Caenorhabditis elegans Thioredoxin domain-containing protein (erp-44.1)

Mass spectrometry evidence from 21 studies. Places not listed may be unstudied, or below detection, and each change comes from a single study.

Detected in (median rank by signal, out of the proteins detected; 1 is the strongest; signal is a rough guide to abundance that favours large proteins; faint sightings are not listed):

- young adult	rank 1000 of 5200 (2 studies, 920 to 1200)
- whole organism	rank 1100 of 4500 (5 studies, 780 to 1300)
- intestine	rank 910 of 2100 (1 study)
- whole animal	rank 1500 of 4700 (4 studies, 1200 to 2100)
- embryo	rank 970 of 1900 (1 study)
- adult worm	rank 1200 of 2100 (1 study)
- whole body	rank 1100 of 1800 (3 studies, 650 to 1600)
- L4 larva	rank 1200 of 1700 (1 study)
- gonad	rank 1600 of 2500 (1 study)

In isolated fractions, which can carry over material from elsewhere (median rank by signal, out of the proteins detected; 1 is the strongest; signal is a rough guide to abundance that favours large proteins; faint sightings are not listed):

- whole-animal lysate, soluble fraction	rank 820 of 4000 (1 study)
- whole animal, polysomes	rank 860 of 2900 (1 study)

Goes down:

- 5-Ph-IAA-AM (SNA-3 degron depletion) vs DMSO, in embryo extracts of C. elegans expressing GFP-tagged SNA-2 and auxin-degron-tagged SNA-3: 1.5× (n=2)
- added Hsp16.2 vs no added chaperone, in insoluble fraction of lysate from non-synchronized hsp-17 deletion Caenorhabditis elegans heated at 37 °C: 3.7× (n=4)

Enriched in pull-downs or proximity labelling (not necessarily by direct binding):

- Hsp16.2 pull-down vs pre-immune serum control, at 20 °C, in antiserum co-immunoprecipitations from lysate of mixed-stage Caenorhabditis elegans worms: 41× (n=3)
- Hsp16.2 pull-down vs pre-immune serum control, at 37 °C, in antiserum co-immunoprecipitations from lysate of mixed-stage Caenorhabditis elegans worms: 10× (n=3)
- SUTU-7::TurboID pull-down vs rab-3 promoter TurboID control pull-down, in streptavidin pull-downs from whole-worm lysates of Caenorhabditis elegans: 120× (n=3)

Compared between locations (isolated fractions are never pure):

- gonad vs intestine, single-worm tissue, in Caenorhabditis elegans: 4.3× lower (n=6)
- gonad vs intestine, tissue pooled from five worms, in Caenorhabditis elegans: 4.3× lower (n=4)
- gonad vs intestine, in Caenorhabditis elegans: 9.5× lower (n=3)